# Aedes aegypti Isopropylmalate dehydrogenase-like domain-containing protein (5573976)

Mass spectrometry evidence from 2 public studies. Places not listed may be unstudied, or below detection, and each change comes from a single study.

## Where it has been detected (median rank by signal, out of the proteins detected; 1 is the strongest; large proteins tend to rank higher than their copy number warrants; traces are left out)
- midgut | #360 of 2900 (1 study)
- testis (Aedes aegypti with Wolbachia pipientis) | #720 of 2400 (1 study)
- embryo (Aedes aegypti with Wolbachia pipientis) | #680 of 1000 (1 study)